# Xenopus laevis med26 – Mediator of RNA polymerase II transcription subunit 26

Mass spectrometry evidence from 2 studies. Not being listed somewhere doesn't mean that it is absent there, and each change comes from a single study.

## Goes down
chromatin-bound proteins from sperm chromatin incubated in Xenopus laevis egg extract | UV-C (2000 J/m2) treated vs untreated sperm chromatin, both in mock-depleted extract | 1.8-fold (n=4)
chromatin-bound proteins from sperm chromatin incubated in Xenopus laevis egg extract | Polk depletion vs mock depletion, on UV-C treated sperm chromatin | quantified only in UV mock (n=4)

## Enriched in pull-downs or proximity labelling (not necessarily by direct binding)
antibody pull-downs from Xenopus laevis egg extract | SCAI-N antibody pull-down vs control IgG | 4.4-fold (n=4)
antibody pull-downs from Xenopus laevis egg extract | SCAI-C antibody pull-down vs control IgG | 43-fold (n=4)